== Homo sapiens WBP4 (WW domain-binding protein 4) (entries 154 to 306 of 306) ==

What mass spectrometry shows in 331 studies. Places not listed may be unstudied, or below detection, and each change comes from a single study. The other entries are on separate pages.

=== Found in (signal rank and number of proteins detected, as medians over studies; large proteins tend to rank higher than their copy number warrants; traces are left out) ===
- NCI-H2030 cells: #4200 of 6200 (1 study)
- kidney tubular epithelial cells: #5100 of 9200 (1 study)
- luminal progenitor cells: #4100 of 5800 (1 study)
- LS1034 cells: #4700 of 7900 (1 study)
- OCI-Ly1 cells: #4700 of 7900 (1 study)
- Huh7 cells (Homo sapiens with SARS coronavirus): #4300 of 6500 (1 study)
- iPSC-derived microglia: #4300 of 6500 (1 study)
- 293T cells (Homo sapiens with Severe acute respiratory syndrome coronavirus 2): #4700 of 7600 (1 study)
- leukemic stem/progenitor cells: #4800 of 7800 (1 study)
- GSC456 glioblastoma stem cells: #4500 of 7000 (1 study)
- MM.1S cells: #4500 of 7000 (3 studies, 3800 to 4600)
- 293T cells: #4700 of 7600 (1 study)
- BJ-5ta cells: #4300 of 6400 (1 study)
- iPSC-derived macrophages: #5200 of 9100 (1 study)
- WM239A cells: #4600 of 7200 (1 study)
- fibroblasts: #4600 of 7200 (2 studies, 4200 to 5100)
- HUVEC: #4700 of 7500 (4 studies, 3300 to 6200)
- cultured breast cell line: #4600 of 6900 (1 study)
- gastric cancer cell lines: #4800 of 7500 (1 study)
- HFFF2 cells (Homo sapiens with Human betaherpesvirus 5): #4500 of 6800 (1 study)
- H1299 cells: #4800 of 7500 (2 studies, 4600 to 5000)
- cultured cancer cells: #5000 of 8300 (1 study)
- Huh7 cells (Homo sapiens with Severe acute respiratory syndrome coronavirus 2): #4800 of 7600 (1 study)
- HAP1 cells: #4900 of 7800 (4 studies, 4500 to 6100)
- OVCAR-3 cells: #4800 of 7300 (1 study)
- articular chondrocytes: #4800 of 7200 (1 study)
- renal proximal tubular epithelial cells (Homo sapiens with BK polyomavirus): #4900 of 7500 (1 study)
- MD55A3 cells: #4900 of 7700 (1 study)
- urothelial cells (Homo sapiens with BK polyomavirus): #4900 of 7500 (1 study)
- melanoma cells: #4900 of 7400 (1 study)
- H441 cells: #5000 of 7600 (1 study)
- SK-N-BE(2) cells: #5000 of 7600 (1 study)
- PSN1 cells: #5400 of 8900 (1 study)
- colon organoids: #4900 of 7500 (1 study)
- osteoblasts: #4800 of 7100 (1 study)
- medulloblastoma: #4900 of 7200 (1 study)
- osteosarcoma cells: #4900 of 7100 (1 study)
- urothelial cells: #5000 of 7500 (1 study)
- D283 Med cells: #5700 of 9600 (1 study)
- renal proximal tubular epithelial cells: #5000 of 7500 (1 study)
- brain endothelial cells: #5400 of 8500 (1 study)
- retinal pigment epithelium: #5000 of 7100 (1 study)
- HEK293 Flp-In cells: #5400 of 8400 (1 study)
- aortic endothelial cells: #5600 of 8600 (1 study)
- SW1463 cells: #5700 of 8600 (1 study)
- lung endothelial cells: #5700 of 8500 (1 study)
- NCI-H1975 cells: #5500 of 7900 (1 study)
- KYSE-270 cells: #5700 of 8300 (1 study)
- endothelial colony forming cells: #5700 of 8300 (1 study)
- SK-MEL-28 cells: #6500 of 11000 (1 study)
- kidney endothelial cells: #5800 of 8500 (1 study)
- lung: #6300 of 9800 (2 studies, 5900 to 6700)
- PC-3 cells: #6000 of 9000 (1 study)
- blood outgrowth endothelial cells: #5800 of 8300 (1 study)
- liver endothelial cells: #5800 of 8400 (1 study)
- NCI-H660 cells: #6500 of 9500 (1 study)

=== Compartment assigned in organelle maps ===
- nucleus: NCI-H1568 cells, NCI-H1975 cells, NCI-H2009 cells, NCI-H727 cells, Flp-In 293 cells, HEK293 cells
- nucleosol: HCC827 cells, MCF7 cells, NCI-H322 cells

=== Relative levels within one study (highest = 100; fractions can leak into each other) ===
- LCC2 cells 100, MCF7 cells 78, HCC1954 cells 71, SK-BR-3 cells 67, down to HCC70 cells 53
- CAL-51 cells 100, BT-20 cells 97, SUM149PT cells 82, HCC38 cells 75, down to MDA-MB-157 cells 39
- HT-29 cells 100, induced pluripotent stem cells 77, RKO cells 50
- SK-MEL-1 cells 100, A375 cells 94, RPMI-7951 cells 91, SK-MEL-3 cells 65, down to G-361 cells 49
- TANOUE cells 100, HPB-ALL cells 63, KARPAS-45 cells 59, NALL-1 cells 58, down to SEM cells 24
- HCT116 cells 100, RPE1 cells 69, HEK293T cells 60, U2OS cells 57
- HLF cells 100, HepG2 cells 89, HLE cells 87, PH5CH hepatocytes 85, down to SNU-182 cells 28
- Jurkat cells 100, SK-MEL-147 cells 63, NCI-H2030 cells 52, LPS141 cells 48, down to NCI-H1975 cells 22
- SW1990 cells 100, PANC-1 cells 40, HPAC cells 32, MIA PaCa-2 cells 31, down to AsPC-1 cells 13
- PH5CM-LTb1 cells 100, PH5CH-LTm cells 94, HLF cells 92, HepG2 cells 82, down to SNU-182 cells 26
- fractions of HEK293T cells: microsomes 100, whole 96, SEC61b-positive ER membrane vesicles 27

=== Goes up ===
- EBV infection (2 days) vs uninfected — primary B cells isolated from human peripheral blood and cultured — 1.6-fold (n=3)
- EBV infection (4 days) vs uninfected — primary B cells isolated from human peripheral blood and cultured — 1.4-fold (n=3)
- EBV infection (7 days) vs uninfected — primary B cells isolated from human peripheral blood and cultured — 1.5-fold (n=3)
- embryoid bodies vs iPSCs — embryoid bodies differentiated from human hi12 iPSCs vs human hi12 induced pluripotent stem cells — 1.5-fold (n=3)
- BRG1 knockout after 8 months vs early time point — human HCT116 colorectal cancer cells — 1.3-fold (n=2)
- iPSC 201B7 vs parental dermal fibroblasts — human induced pluripotent stem cells 201B7 vs human dermal fibroblasts HDF1388 in culture — 5.7-fold (n=3)
- large cell neuroendocrine carcinoma vs adenocarcinoma — early-stage non-small cell lung cancer tumours — 1.3-fold (n=10)
- 500 nM brequinar (7 days) vs DMSO — human PaTu-8902 pancreatic cancer cells — 1.3-fold (n=3)
- 5 uM brequinar (7 days) vs DMSO — human PaTu-8902 pancreatic cancer cells — 1.7-fold (n=3)
- 12 h after enzymatic dissociation vs undissociated monolayer — human induced pluripotent stem cell-derived retinal pigment epithelium monolayers — 1.3-fold (n=3)
- 48 h after enzymatic dissociation vs undissociated monolayer — human induced pluripotent stem cell-derived retinal pigment epithelium monolayers — 1.4-fold (n=3)
- chronic vs acute stimulation at day 8 — in vitro stimulated primary human T cells — 3-fold (n=3)

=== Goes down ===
- 6 Gy irradiation (48 h) vs untreated, in PBRM1 knockout cells — human 1BR3-hTERT immortalized fibroblasts — 2-fold (n=2)
- PeS-9 (4 µM, 48 h) vs DMSO vehicle — human 22Rv1 prostate cancer cells — 1.9-fold (n=3)
- 22Rv1 prostate cancer cells vs benign RWPE-1 cells, both in MEM — human 22Rv1 prostate cancer cells vs human RWPE-1 benign prostate epithelial cells — 2.2-fold (n=3)
- osteogenic induction for 14 days vs growth medium (day 0), mock control cells — human ASC/TERT1 adipose-derived mesenchymal stem cells carrying an empty vector — 2.2-fold (n=3)
- cortical organoids (IDMA medium) vs undifferentiated iPSCs — 10-week cortical organoids differentiated from human induced pluripotent stem cells vs human induced pluripotent stem cells (UCLiOO017-A-1 line) — quantified only in iPSC (n=3)
- 5 µM FRB44 vs untreated — patient-derived GNS166 glioma stem cells cultured as adherent neural stem cell cultures — 1.9-fold (n=4)
- 5 µM FRB56 vs untreated — patient-derived GNS166 glioma stem cells cultured as adherent neural stem cell cultures — 1.7-fold (n=4)
- NDUFAF1 knockout vs wild type — human HEK293T cells — 1.7-fold (n=3)
- MG132 vs DMSO in cysteine-free medium — human HEK293T cells — 1.9-fold (n=4)
- venetoclax-azacitidine resistant subline vs parental — human HL-60 acute myeloid leukemia cells — 1.6-fold (n=4)
- replicative senescent vs proliferative, both ATP-supplemented — NP-40-soluble fraction of human IMR90 lung fibroblasts — 1.5-fold (n=4)
- Inflachromene (5 days) vs untreated — proliferative early-passage human IMR90 lung fibroblasts — 1.9-fold (n=3)
- serum starvation (0.01% FBS, 1 day) vs complete medium — proliferative early-passage human IMR90 lung fibroblasts — 1.8-fold (n=3)
- hydrogen peroxide (2 h, lysed 24 h later) vs untreated — proliferative early-passage human IMR90 lung fibroblasts — 1.5-fold (n=3)
- induced hepatocytes vs iPSCs, both control — induced hepatocytes differentiated from human iPSCs in culture vs human induced pluripotent stem cells — 2.3-fold (n=5)
- ATG12 knockout vs wild type — day-12 induced neurons derived from human H9 embryonic stem cells — 1.4-fold (n=3)
- day 7 of neuronal induction vs undifferentiated iPSCs — human iPSC-derived cells carrying doxycycline-inducible NGN2, cultured feeder-free — quantified only in iPSC (n=3)
- day 14 of neuronal induction vs undifferentiated iPSCs — human iPSC-derived cells carrying doxycycline-inducible NGN2, cultured feeder-free — quantified only in iPSC (n=3)
- day 60 vs day 5 of maturation, cTnC D65A mutant — human iPSC-derived cardiomyocytes — 28-fold (n=3)
- day 17 of differentiation vs day 0 — human induced pluripotent stem cells differentiated into keratinocytes in culture — 1.5-fold (n=5)
- day 14 of neuronal differentiation vs undifferentiated iPSCs — human KOLF2.1J iPSCs differentiated into neurons in culture — 2.6-fold (n=5)
- day 21 of neuronal differentiation vs undifferentiated iPSCs — human KOLF2.1J iPSCs differentiated into neurons in culture — 3-fold (n=5)
- day 28 of neuronal differentiation vs undifferentiated iPSCs — human KOLF2.1J iPSCs differentiated into neurons in culture — 2.1-fold (n=5)
- HSV-1 (MOI 0.1, 5 days) vs mock infection — human iPSC-derived (KOLF2.1J) neurons differentiated for 21 days — 2.6-fold (n=3)
- HSV-1 (MOI 1, 5 days) vs mock infection — human iPSC-derived (KOLF2.1J) neurons differentiated for 21 days — 5.3-fold (n=3)
- day 11 of differentiation vs day 0 iPSCs — human Ff-I01 iPSCs differentiated into hepatocyte-like cells in 2D culture — 1.5-fold (n=3)
- day 13 of differentiation vs day 0 iPSCs — human Ff-I01 iPSCs differentiated into hepatocyte-like cells in 2D culture — 1.9-fold (n=3)
- day 17 of differentiation vs day 0 iPSCs — human Ff-I01 iPSCs differentiated into hepatocyte-like cells in 2D culture — 3.1-fold (n=2)
- day 21 of differentiation vs day 0 iPSCs — human Ff-I01 iPSCs differentiated into hepatocyte-like cells in 2D culture — 2.5-fold (n=3)
- LNCaP prostate cancer cells vs benign RWPE-1 cells, both in MEM — human LNCaP prostate cancer cells vs human RWPE-1 benign prostate epithelial cells — 2.2-fold (n=3)
- long-term estrogen-deprived (LTED) vs parental, both serum-starved and unstimulated — human MCF7 breast cancer cells — 1.7-fold (n=3)
- palbociclib (7 days) vs DMSO, in serum-containing medium — human MDA-MB-231 breast cancer cells — 2.5-fold (n=2)
- palbociclib (7 days) vs DMSO, serum-free medium for the last 24 h — human MDA-MB-231 breast cancer cells — 2.3-fold (n=3)
- PC3 prostate cancer cells vs benign RWPE-1 cells, both in MEM — human PC3 prostate cancer cells vs human RWPE-1 benign prostate epithelial cells — 3.1-fold (n=3)
- day 3 vs day 0 of neuronal induction, 2D culture — human ReNcell neural stem cells differentiated into neurons — 1.4-fold (n=2)
- day 8 vs day 0 of neuronal induction, 2D culture — human ReNcell neural stem cells differentiated into neurons — 1.9-fold (n=2)
- day 18 vs day 0 of neuronal induction, 2D culture — human ReNcell neural stem cells differentiated into neurons — 2.3-fold (n=2)
- day 8 vs day 0 of neuronal induction, 3D culture — human ReNcell neural stem cells differentiated into neurons — 2.1-fold (n=2)
- day 18 vs day 0 of neuronal induction, 3D culture — human ReNcell neural stem cells differentiated into neurons — 3.5-fold (n=2)
- palbociclib 6 days vs 2 days — human RPE1 cells arrested in G1 with palbociclib — 2.4-fold (n=3)
- palbociclib alone (enlarged) vs palbociclib plus Torin1 for 6 days — human RPE1 cells arrested in G1 with palbociclib — 1.5-fold (n=3)
- day 60 vs day 40 — intact dorsal forebrain-enriched telencephalic organoids grown from human H9 embryonic stem cells — 1.3-fold (n=3)
- day 90 vs day 60 — intact dorsal forebrain-enriched telencephalic organoids grown from human H9 embryonic stem cells — 1.4-fold (n=3)
- PMA-differentiated M0 macrophages vs undifferentiated THP-1 monocytes — PMA-differentiated human THP-1 macrophages vs human THP-1 cells — 1.6-fold (n=3)
- temozolomide for 6 days vs untreated — human U251 glioblastoma cells under continuous temozolomide treatment — 1.6-fold (n=5)
- DON plus prostratin vs untreated — human U937 promonocytic cells — 1.4-fold (n=3)
- laminar shear stress vs static — human umbilical vein endothelial cells (HUVEC) cultured under flow or static conditions — 2.5-fold (n=4)
- aging vs control — human WI-38 fibroblast cells — 2.5-fold

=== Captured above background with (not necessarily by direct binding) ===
- BirA-ADAR1 p110 vs BirA-GFP, both poly(I:C) treated — BioID proximity-labeling pull-downs from human Flp-In T-REx 293 cells — quantified only in p110 poly(I:C) (n=3)
- anti-IGF2BP3 pull-down vs control IgG, tunicamycin — anti-IGF2BP3 or control IgG immunoprecipitates from human HCT116 cells — quantified only in IGF2BP3 tunicamycin (n=3)
- EHMT2-BirA*Flag pull-down vs BirA*Flag alone — streptavidin pull-downs from human HEK293 cells — quantified only in EHMT2 BioID (n=3)
- tLT330-BirA*Flag pull-down vs BirA*Flag alone — streptavidin pull-downs from human HEK293 cells — 4.6-fold (n=3)
- HA-NUDCD3 G52D pull-down vs empty vector — anti-HA pull-downs from human MOLT4 cells transduced with empty vector or HA-tagged NUDCD3 — 2.3-fold (n=2)
- TurboID-Δ40p53α pull-down vs TurboID alone — streptavidin pull-downs from human U2OS Flp-In T-REx cells expressing TurboID fusions, induced with tetracycline for 24 h — quantified only in Δ40p53α (n=3)

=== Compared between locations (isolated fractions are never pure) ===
- immortalized HCMEC/D3 cells vs primary HBMVEC — Homo sapiens — 1.8-fold higher (n=3)
- HT-29 cells vs iPSCs — Homo sapiens — 1.3-fold higher (n=3)
- HUVECs vs iPSCs — Homo sapiens — 2-fold lower (n=3)
- hSYN1::dTomato+ neurons vs SOX2::EGFP+ progenitors at day 40 — Homo sapiens — 1.5-fold lower (n=3)
- hSYN1::dTomato+ neurons vs SOX2::EGFP+ progenitors at day 90 — Homo sapiens — 1.4-fold lower (n=3)

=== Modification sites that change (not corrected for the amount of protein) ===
- K10 acetylation (O75554): KANSL2 knockout vs wild type — human JJN3 multiple myeloma cells — 1.4-fold higher (n=4)
- S229 phosphorylation (O75554): MRTX1257 (24 h) vs DMSO — human MIA PaCa-2 pancreatic cancer cells — 3.2-fold higher (n=4)
- S262 phosphorylation (O75554): CT45 siRNA vs control siRNA, carboplatin — human 59M ovarian cancer cells — quantified only in siCtrl carboplatin (n=4)
- S262 phosphorylation (O75554): activation for 6 h vs unstimulated — human Jurkat T cells — 2.3-fold lower (n=3)
- S262 phosphorylation (O75554): okadaic acid vs untreated — human retinal pigment epithelial cells — 1.4-fold lower (n=3)
- S277 phosphorylation (O75554): nifedipine vs DMSO control — human cardiac organoids derived from pluripotent stem cells in culture — 2.4-fold lower (n=4)
- S277 phosphorylation (O75554): MRTX1257 (24 h) vs DMSO — human MIA PaCa-2 pancreatic cancer cells — 1.7-fold higher (n=4)
- S277 phosphorylation (O75554): cisplatin for 24 h vs untreated, V5-CT45 cells — human OVCAR5 ovarian cancer cells — 1.7-fold higher (n=4)
- S277 phosphorylation (O75554): brigatinib (2.5 µM, 1 h) vs untreated — human OVCAR-8 ovarian cancer cells — 3.9-fold lower (n=3)
- S277 phosphorylation (O75554): brigatinib (2.5 µM, 24 h) vs untreated — human OVCAR-8 ovarian cancer cells — 2.7-fold lower (n=3)
- S277 phosphorylation (O75554): DYRK1A(WT)-SFB overexpression vs parental — human RPE-1 retinal pigment epithelial cells — 1.4-fold higher (n=4)
- S277 phosphorylation (O75554): kinase-dead DYRK1A(K188R)-SFB vs wild-type DYRK1A-SFB overexpression — human RPE-1 retinal pigment epithelial cells — 1.6-fold lower (n=4)
- S277 phosphorylation (O75554): LB-100 (4 µM, 12 h) vs untreated — human SW-480 colorectal adenocarcinoma cells — 2.6-fold higher (n=4)